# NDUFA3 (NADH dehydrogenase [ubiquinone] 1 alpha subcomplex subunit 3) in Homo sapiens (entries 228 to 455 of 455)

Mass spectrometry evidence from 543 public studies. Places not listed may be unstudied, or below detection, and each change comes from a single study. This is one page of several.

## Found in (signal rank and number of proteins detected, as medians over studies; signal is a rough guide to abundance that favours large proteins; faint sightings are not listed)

- MDA-MB-231 cells	no. 3300 of 5900 (5 studies, 1500 to 4300)
- SUM159PT cells	no. 3100 of 5300 (1 study)
- iPSC-derived retinal pigment epithelium	no. 3700 of 7600 (1 study)
- cerebral organoids	no. 3500 of 6600 (2 studies)
- SIG-M5 cells	no. 3300 of 5800 (1 study)
- bone marrow mesenchymal stromal cells	no. 3300 of 5800 (1 study)
- Ewing sarcoma xenograft tumors (Homo sapiens with Mus musculus)	no. 3200 of 5600 (1 study)
- PLB-985 cells	no. 3300 of 5900 (1 study)
- microglia	no. 3700 of 7200 (1 study)
- A1847 cells	no. 2900 of 4400 (1 study)
- osteoblasts	no. 3700 of 7100 (1 study)
- skull	no. 3100 of 5100 (1 study)
- MEG-01 cells	no. 3800 of 7300 (2 studies, 3000 to 4600)
- acute myeloid leukemia cells	no. 2900 of 4300 (1 study)
- MRC-5 cells (Homo sapiens with Simian adenovirus Y25 with Severe acute respiratory syndrome coronavirus 2)	no. 3400 of 5900 (1 study)
- Jurkat cells	no. 3800 of 7500 (7 studies, 890 to 5500)
- T24 cells	no. 3900 of 7700 (2 studies, 3100 to 4700)
- SH-SY5Y cells	no. 3800 of 7500 (10 studies, middle half 3100 to 4500)
- LS1034 cells	no. 3900 of 7900 (1 study)
- medulloblastoma	no. 3800 of 7200 (1 study)
- KG-1 cells	no. 3400 of 6000 (1 study)
- HT-1080 cells	no. 3600 of 6600 (4 studies, 2600 to 4700)
- jejunal enteroids	no. 3600 of 6700 (1 study)
- naive T cells	no. 3300 of 5400 (1 study)
- transplanted colon organoids	no. 3000 of 4700 (1 study)
- OE33 cells	no. 3300 of 5500 (1 study)
- T-REx-293 cells	no. 3800 of 7100 (2 studies, 2000 to 5500)
- LPS141 cells	no. 4100 of 8200 (1 study)
- HPAF-II cells	no. 3100 of 4900 (1 study)
- MDA-MB-468 cells	no. 3800 of 7000 (2 studies, 1900 to 5600)
- TEX cells	no. 3700 of 6800 (1 study)
- KBM-7 cells	no. 3900 of 7500 (1 study)
- Ramos cells	no. 3700 of 6600 (1 study)
- KG-1a cells	no. 3500 of 6000 (1 study)
- THP-1 cells (Homo sapiens with Semliki Forest virus)	no. 3200 of 4900 (1 study)
- WM239A cells	no. 3900 of 7200 (1 study)
- luminal progenitor cells	no. 3500 of 5800 (1 study)
- glioblastoma cells	no. 3900 of 7200 (3 studies, 2100 to 4100)
- Caco-2 cells	no. 3100 of 4500 (1 study)
- Mono-Mac-6 cells	no. 3600 of 6000 (1 study)
- OCI-AML5 cells	no. 3500 of 5900 (1 study)
- breast tumor	no. 3800 of 6700 (1 study)
- U2OS cells	no. 3600 of 6000 (8 studies, middle half 3000 to 3800)
- giant cell tumor of bone cells	no. 3900 of 7000 (1 study)
- exocrine pancreas parenchyma	no. 3600 of 5900 (1 study)
- MAST109 cells	no. 4400 of 8700 (1 study)
- Panc-1 cells	no. 4000 of 7100 (4 studies, 3300 to 5200)
- umbilical vein endothelial cells	no. 3500 of 5600 (2 studies, 3500 to 3600)
- H4 cells	no. 3400 of 5100 (1 study)
- osteosarcoma cells	no. 4000 of 7100 (1 study)
- CD8+ CAR-T cells	no. 3800 of 6400 (1 study)
- iPSC-derived cardiac cells	no. 3900 of 6800 (1 study)
- VCaP cells	no. 3800 of 6300 (2 studies, 2600 to 4900)
- intestinal organoid monolayers (Homo sapiens with microbial community)	no. 3800 of 6300 (1 study)
- iPSC-derived neural cells	no. 4300 of 8300 (1 study)
- EOL-1 cells	no. 3600 of 5900 (1 study)
- OCI-AML2 cells	no. 3500 of 5200 (2 studies, 3100 to 3900)
- A-498 cells	no. 4100 of 7400 (1 study)
- GAMG cells	no. 4000 of 7000 (2 studies, 3800 to 4200)
- anterior lens capsule	no. 3600 of 5500 (1 study)
- Burkitt lymphoma tumor	no. 3400 of 4900 (1 study)
- MIA PaCa-2 cells	no. 4000 of 6800 (3 studies, 2700 to 4500)
- Kasumi-1 cells	no. 3700 of 5900 (1 study)
- HT-29 cells	no. 4600 of 9100 (3 studies, 2800 to 5000)
- skin fibroblasts	no. 3800 of 5900 (2 studies, 1700 to 5800)
- ME-1 cells	no. 3800 of 5800 (1 study)
- U-937 cells	no. 4000 of 6400 (3 studies, 3400 to 4100)
- H460 cells	no. 4000 of 6500 (1 study)
- embryonic stem cells	no. 4300 of 7200 (3 studies, 900 to 6100)
- vertebra	no. 3800 of 5700 (1 study)
- BE(2)-C cells	no. 4300 of 7400 (1 study)
- craniopharyngioma	no. 3700 of 5300 (1 study)
- Mast97 cells	no. 4700 of 8700 (1 study)
- SET-2 cells	no. 3900 of 5900 (1 study)
- SW620 cells	no. 4100 of 6500 (1 study)
- SK-N-BE(2) cells	no. 4000 of 6000 (1 study)
- GSC456 glioblastoma stem cells	no. 4300 of 7000 (1 study)
- A549 cells (Homo sapiens with Simian adenovirus Y25 with Severe acute respiratory syndrome coronavirus 2)	no. 4100 of 6400 (1 study)
- fibroblasts (Homo sapiens with Murine respirovirus)	no. 4500 of 7300 (1 study)
- SD-1 cells	no. 4000 of 5700 (1 study)
- TT cells	no. 4800 of 8100 (1 study)
- Ewing sarcoma cells	no. 4500 of 7300 (1 study)
- RC-K8 cells	no. 4700 of 7800 (1 study)
- iPSC-derived macrophages	no. 5100 of 9100 (1 study)
- SNU-C5 cells	no. 4800 of 8000 (1 study)
- U1 cells (Homo sapiens with Human immunodeficiency virus 1)	no. 4300 of 6400 (1 study)
- SaOS-2 cells	no. 4500 of 7000 (1 study)
- SNU-C5 cells (Homo sapiens with Escherichia coli)	no. 5200 of 9100 (1 study)
- pericytes (Homo sapiens with Human immunodeficiency virus 1 with Severe acute respiratory syndrome coronavirus 2)	no. 4400 of 6500 (1 study)
- OPM-2 cells	no. 4900 of 8100 (1 study)
- pericytes (Homo sapiens with Severe acute respiratory syndrome coronavirus 2)	no. 4400 of 6500 (1 study)
- ARPE-19 cells	no. 5000 of 8300 (1 study)
- LP-1 cells	no. 5000 of 8100 (1 study)
- KM12C cells	no. 4500 of 6800 (1 study)
- NALM-6 cells	no. 5000 of 8100 (1 study)
- mesenchymal stem cells	no. 4800 of 7500 (1 study)
- KYSE-270 cells	no. 5300 of 8300 (1 study)
- 1BR3-hTERT cells	no. 5000 of 7400 (1 study)
- LM2 cells	no. 5000 of 7400 (1 study)
- Huh7 cells (Homo sapiens with Severe acute respiratory syndrome coronavirus 2)	no. 5100 of 7600 (1 study)
- 293T cells	no. 5200 of 7600 (1 study)
- SU.86.86 cells	no. 5400 of 7900 (1 study)
- kidney tubular epithelial cells	no. 5900 of 9200 (1 study)
- NCI-H929 cells	no. 5800 of 8500 (1 study)
- lung	no. 5900 of 8800 (3 studies, 2200 to 5900)
- embryoid bodies	no. 6300 of 9500 (1 study)

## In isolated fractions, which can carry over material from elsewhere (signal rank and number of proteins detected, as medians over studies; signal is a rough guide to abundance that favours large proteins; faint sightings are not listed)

- neuroblastoma xenograft, plasma membrane	no. 250 of 4300 (1 study)
- SK-N-BE(2)-C cells, plasma membrane	no. 340 of 4900 (1 study)
- HAP1 cells, mitochondria	no. 270 of 2700 (1 study)
- HEK293 cells, mitochondria	no. 440 of 6900 (3 studies, 270 to 940)
- HEK293T cells, mitochondria	no. 300 of 2800 (3 studies, 170 to 610)
- Man-13 embryonic stem cells, culture medium	no. 340 of 2300 (1 study)
- HCT116 cells, mitochondria	no. 400 of 2700 (1 study)
- induced pluripotent stem cells, mitochondria-enriched membranes	no. 460 of 3300 (1 study)
- Jurkat cells, SMA-resistant membranes	no. 320 of 1500 (1 study)
- brain white matter, myelin	no. 590 of 4600 (1 study)
- skeletal muscle, mitochondria-enriched fraction	no. 290 of 1100 (1 study)
- U2OS cells, mitochondrial membranes	no. 540 of 3600 (1 study)
- SK-N-AS cells, plasma membrane	no. 590 of 4400 (1 study)
- umbilical vein endothelial cells, mitochondria	no. 530 of 2900 (1 study)
- retina, RIPA buffer extract	no. 690 of 4600 (1 study)
- IMR-5 cells, plasma membrane	no. 720 of 4500 (1 study)
- U2OS cells, mitochondria-enriched membranes	no. 710 of 3900 (1 study)
- fibroblasts, mitochondria-enriched membranes	no. 640 of 3100 (1 study)
- Kelly cells, plasma membrane	no. 720 of 3400 (1 study)
- K562 cells, mitochondria insoluble fraction	no. 650 of 2700 (1 study)
- KG-1a cells, SMA-resistant membranes	no. 720 of 2700 (1 study)
- SH-SY5Y cells, plasma membrane	no. 1000 of 4600 (1 study)
- NB-EBC1 cells, plasma membrane	no. 1200 of 5000 (1 study)
- cerebral cortex, microvessels	no. 1700 of 6100 (1 study)
- IMR-90 cells, soluble fraction	no. 1900 of 7100 (1 study)

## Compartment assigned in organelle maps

- mitochondrion	Flp-In 293 cells, MRC-5 cells, fibroblasts, HEK293 cells, iNeurons, iPSC-CMs, A549 cells
- mitochondrial membrane	HCC827 cells, MCF7 cells, U251 cells

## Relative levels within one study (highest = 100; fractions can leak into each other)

- Kupffer cells 100, hepatic stellate cells 56, hepatocytes 40, liver sinusoidal endothelial cells 6
- HL-60 cells 100, MV4-11 cells 79, SIG-M5 cells 76, PLB-985 cells 75, down to HEL92.1.7 cells 29
- HepG2 cells 100, PLC/PRF/5 cells 75, HuH-1 cells 56, HLF cells 45, down to PH5CH hepatocytes 17
- NCI-H2030 cells 100, BLM cells 97, NCI-H1975 cells 80, A431 cells 74, down to Jurkat cells 48
- HepG2 cells 100, PLC/PRF/5 cells 74, HuH-1 cells 56, HLF cells 45, down to PH5CH cells 17
- fractions of MDA-MB-231 cells: blebbisomes 100, motile vesicles 24, large extracellular vesicles 14, small extracellular vesicles 1

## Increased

- 6 Gy irradiation (48 h) vs untreated, in PBRM1 knockout cells [human 1BR3-hTERT immortalized fibroblasts]: 1.4× (n=2)
- RTCB knockout vs non-targeting control, both pre-treated with interferon alpha [human A549 lung adenocarcinoma cells pre-treated with interferon alpha]: quantified only in RTCB KO (n=4)
- cisplatin vs dimethylformamide vehicle [human A549 lung carcinoma cells]: 1.6× (n=5)
- osteogenic induction for 14 days vs growth medium (day 0), mock control cells [human ASC/TERT1 adipose-derived mesenchymal stem cells carrying an empty vector]: 2× (n=3)
- osteogenic induction for 14 days vs growth medium (day 0), control shRNA cells [human ASC/TERT1 adipose-derived mesenchymal stem cells carrying a control shRNA vector]: 1.9× (n=3)
- adipogenic differentiation (14 days) vs undifferentiated [human bone marrow-derived mesenchymal stromal cells expanded in culture]: 2.8× (n=5)
- directed maturation protocol vs serum-free protocol [human pluripotent stem cell-derived cardiac organoids]: 1.6× (n=4)
- cortical organoids (IDMA medium) vs undifferentiated iPSCs [10-week cortical organoids differentiated from human induced pluripotent stem cells vs human induced pluripotent stem cells (UCLiOO017-A-1 line)]: quantified only in IDMA organoid (n=3)
- cortical organoids (BrainPhys medium) vs undifferentiated iPSCs [10-week cortical organoids differentiated from human induced pluripotent stem cells vs human induced pluripotent stem cells (UCLiOO017-A-1 line)]: quantified only in BrainPhys organoid (n=3)
- conversion into adipocyte-like cells vs non-converted fibroblasts [normal human dermal fibroblasts cultured in vitro]: 3.1× (n=6)
- YRDC knockdown vs control knockdown, both in high threonine medium [human GSC456 glioblastoma stem cells]: 1.4× (n=4)
- AOX expression in COX6B1 knockout vs COX6B1 knockout [human HEK293 cells]: 1.7× (n=3)
- Torin2 (24 h) vs DMSO [human HMC3 microglial cells]: 1.9× (n=3)
- RSL3 vs vehicle (DMSO) [human HT-1080 fibrosarcoma cells]: 1.3× (n=3)
- Inflachromene (5 days) vs untreated [proliferative early-passage human IMR90 lung fibroblasts]: 1.8× (n=3)
- day 6 vs day 0 of neuronal differentiation [H9 human embryonic stem cells differentiating into induced neurons by NGN2 induction]: 1.5× (n=2)
- day 8 vs day 0 of neuronal differentiation [H9 human embryonic stem cells differentiating into induced neurons by NGN2 induction]: 1.4× (n=2)
- day 10 vs day 0 of neuronal differentiation [H9 human embryonic stem cells differentiating into induced neurons by NGN2 induction]: 1.7× (n=2)
- day 12 vs day 0 of neuronal differentiation [H9 human embryonic stem cells differentiating into induced neurons by NGN2 induction]: 1.7× (n=2)
- day 7 of neuronal induction vs undifferentiated iPSCs [human iPSC-derived cells carrying doxycycline-inducible NGN2, cultured feeder-free]: 1.6× (n=3)
- day 14 of neuronal induction vs undifferentiated iPSCs [human iPSC-derived cells carrying doxycycline-inducible NGN2, cultured feeder-free]: 1.6× (n=3)
- iPSC 201B7 vs parental dermal fibroblasts [human induced pluripotent stem cells 201B7 vs human dermal fibroblasts HDF1388 in culture]: 1.6× (n=3)
- day 60 vs day 5 of maturation, wild type [human iPSC-derived cardiomyocytes]: 2.3× (n=3)
- day 5 vs day 0 of doxycycline-induced NGN3 differentiation [human NGN3-inducible iPSC-derived neurons (NGN3m line) differentiated in culture]: 1.7× (n=3)
- day 5 vs day 3 of doxycycline-induced NGN3 differentiation [human NGN3-inducible iPSC-derived neurons (NGN3m line) differentiated in culture]: quantified only in Day 5 (n=3)
- day 13 of differentiation vs day 0 iPSCs [human Ff-I01 iPSCs differentiated into hepatocyte-like cells in 2D culture]: 1.7× (n=3)
- day 17 of differentiation vs day 0 iPSCs [human Ff-I01 iPSCs differentiated into hepatocyte-like cells in 2D culture]: 3× (n=2)
- day 21 of differentiation vs day 0 iPSCs [human Ff-I01 iPSCs differentiated into hepatocyte-like cells in 2D culture]: 2× (n=3)
- apical-out suspension culture vs Matrigel culture, both in differentiation medium for 6 days [human jejunal enteroids derived from adult stem cells]: 9.7× (n=4)
- imatinib-resistant ImR vs parental K562, both drug-free [human K562 chronic myeloid leukemia cells and their imatinib-resistant derivative ImR]: 2.4× (n=4)
- palbociclib (7 days) vs DMSO, in serum-containing medium [human MDA-MB-231 breast cancer cells]: 1.5× (n=2)
- palbociclib (7 days) vs DMSO, serum-free medium for the last 24 h [human MDA-MB-231 breast cancer cells]: 1.5× (n=3)
- formalin-fixed paraffin-embedded vs fresh frozen preservation [WHO grade I meningioma tumour tissue from patients]: 3.8× (n=8)
- 100 nM crenolanib vs DMSO control [human MOLM-14 acute myeloid leukemia cells]: 1.3× (n=3)
- crenolanib plus HPI-1 combination vs DMSO control [human MOLM-14 acute myeloid leukemia cells]: 1.4× (n=3)
- day 59 duct-like organoids vs day 13 pancreatic progenitors [pancreatic cells differentiated in vitro from human embryonic stem cell line HUES8]: 1.7× (n=3)
- 5 uM brequinar (24 h) vs DMSO [human PaTu-8988T pancreatic cancer cells]: 1.3× (n=3)
- rosiglitazone vs DMSO (8 days) [in vitro differentiated human SGBS adipocytes]: 1.9× (n=3)
- heterozygous USP7 knockout vs wild type, undifferentiated [human SH-SY5Y neuroblastoma cells]: 1.6× (n=3)
- retinoic acid in 10% FBS for 6 days vs undifferentiated [human SH-SY5Y neuroblastoma cells]: 2× (n=3)
- retinoic acid then retinoic acid plus TPA in 10% FBS for 6 days vs undifferentiated [human SH-SY5Y neuroblastoma cells]: 1.5× (n=3)
- retinoic acid then retinoic acid plus TPA in 3% FBS for 6 days vs undifferentiated [human SH-SY5Y neuroblastoma cells]: 1.6× (n=3)
- long-term endurance training vs untrained, in men [vastus lateralis skeletal muscle of adult men]: 1.4× (n=9)
- long-term endurance training vs untrained, in women [vastus lateralis skeletal muscle of adult women]: 1.5× (n=8)
- PMA-differentiated M0 macrophages vs undifferentiated THP-1 monocytes [PMA-differentiated human THP-1 macrophages vs human THP-1 cells]: 2.1× (n=3)

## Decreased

- LPS (24 h) vs untreated [differentiated polarized monolayers of human ARPE-19 cells]: 1.4× (n=3)
- BT-549 triple-negative breast cancer cells vs non-tumorigenic MCF-10A cells [human BT-549 breast cancer cells vs human MCF-10A breast epithelial cells]: 2.4× (n=9)
- IMT1 (48 h) vs untreated [cultured human cancer cells]: 2.1× (n=5)
- IMT1 (96 h) vs untreated [cultured human cancer cells]: 4.3× (n=5)
- colorectal cancer tumor vs adjacent normal tissue [colon tissue from colorectal cancer patients]: 1.5× (n=45)
- cysteine vs untreated [human cultured cells]: 1.5× (n=3)
- IFNα2a vs untreated, in USP18 knockout [human HAP1 cells]: quantified only in KO (n=3)
- COX6B1 knockout vs wild type [human HEK293 cells]: 2.5× (n=3)
- ATP5F1B knockout vs wild type [human HEK293 cells]: 2.3× (n=3)
- MG132 vs DMSO in complete medium [human HEK293T cells]: 2.5× (n=4)
- MLN4924 vs DMSO in complete medium [human HEK293T cells]: 2.1× (n=4)
- MG132 vs DMSO in cysteine-free medium [human HEK293T cells]: 1.8× (n=4)
- MLN4924 vs DMSO in cysteine-free medium [human HEK293T cells]: 1.6× (n=4)
- serum-free substitute vs fetal bovine serum at seeding, 2 weeks culture [3D spheroids of primary human hepatocytes]: 1.5× (n=4)
- elesclomol with CuCl2 vs vehicle (DMSO) [human HT-1080 fibrosarcoma cells]: 1.4× (n=3)
- day 60 vs day 5 of maturation, cTnC D65A mutant [human iPSC-derived cardiomyocytes]: 3.9× (n=3)
- day 3 vs day 0 of doxycycline-induced NGN3 differentiation [human NGN3-inducible iPSC-derived neurons (NGN3m line) differentiated in culture]: quantified only in Day 0 (n=3)
- hepatocellular carcinoma tumor vs adjacent non-tumor tissue [liver tissue from patients with hepatocellular carcinoma]: 2.1× (n=124)
- 10 nM R1881 vs ethanol vehicle [human LNCaP cells grown in charcoal-stripped serum medium]: 1.5× (n=3)
- cisplatin-resistant vs cisplatin-sensitive [human MDA-MB-231 triple-negative breast cancer cells]: 1.6× (n=3)
- MDA-MB-231 triple-negative breast cancer cells vs non-tumorigenic MCF-10A cells [human MDA-MB-231 breast cancer cells vs human MCF-10A breast epithelial cells]: 11× (n=9)
- EZH2 inhibitor vs DMSO [human OCI-Ly18 diffuse large B cell lymphoma cells]: 1.8× (n=4)
- day 8 vs day 0 of neuronal induction, 2D culture [human ReNcell neural stem cells differentiated into neurons]: 1.7× (n=2)
- day 18 vs day 0 of neuronal induction, 2D culture [human ReNcell neural stem cells differentiated into neurons]: 1.6× (n=2)
- 48 h after enzymatic dissociation vs undissociated monolayer [human induced pluripotent stem cell-derived retinal pigment epithelium monolayers]: 1.3× (n=3)
- 10 µM TBBPA vs DMSO (8 days) [in vitro differentiated human SGBS adipocytes]: 2× (n=4)
- 10 µM TCBPA vs DMSO (8 days) [in vitro differentiated human SGBS adipocytes]: 1.7× (n=4)
- 500 nM decitabine vs untreated [human SKOV3-IP1 ovarian cancer cells]: 2.3× (n=3)
- DOT1L inhibitor plus EZH2 inhibitor vs DMSO [human SU-DHL-6 diffuse large B cell lymphoma cells]: 1.5× (n=4)
- DON vs untreated [human U1 promonocytic cells latently infected with HIV-1]: 1.3× (n=3)
- DON plus prostratin vs untreated [human U1 promonocytic cells latently infected with HIV-1]: 1.5× (n=3)

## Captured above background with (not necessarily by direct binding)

- FLAG-SFXN4 pull-down vs control pull-down [anti-FLAG pull-downs from human HEK293 cells]: quantified only in FLAG-SFXN4 (n=3)
- MCU-Flag pull-down vs control pull-down [anti-FLAG pull-downs from human HEK293T cells]: quantified only in MCU-Flag (n=2)
- PP-2 probe (5 µM) vs null probe (20 µM) [biotin-azide Neutravidin pull-downs of photo-crosslinked probe-labelled proteins from human SJSA-1 cells]: quantified only in PP-2 probe (n=4)

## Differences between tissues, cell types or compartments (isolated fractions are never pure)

- embryonal carcinoma cells vs foreskin fibroblasts [Homo sapiens]: 2.1× lower (n=3)
- primary adipocytes vs stromal vascular fraction [Homo sapiens]: 1.8× higher (n=7)
- density fraction 7 (mitochondria-enriched EVs) vs fraction 4 (endo-lysosomal-enriched EVs) [extracellular vesicles isolated by density gradient from postmortem brain tissue of individuals with Alzheimer's disease]: quantified only in Fraction 7 (n=8)
- membrane/organelle fraction vs cytosol, resting cells [Homo sapiens CD4+ T cells]: 7.6× higher (n=3)
- cultured fibroblasts vs cultured keratinocytes [Homo sapiens]: 3.4× lower (n=5)
- HepG2 cells vs PH5CH hepatocytes [Homo sapiens]: 5.3× higher (n=3)
- MoVes vs small EVs [extracellular vesicles from human MDA-MB-231 breast cancer cells]: 45× higher (n=3)
- ductal organoids vs exocrine tissue [Homo sapiens]: quantified only in Ductal organoids (n=2)
- subacromial bursa vs supraspinatus tendon [Homo sapiens]: 1.8× higher (n=7)
- type 2 vs type 1 fibres, before training [Homo sapiens]: 4.1× lower (n=4)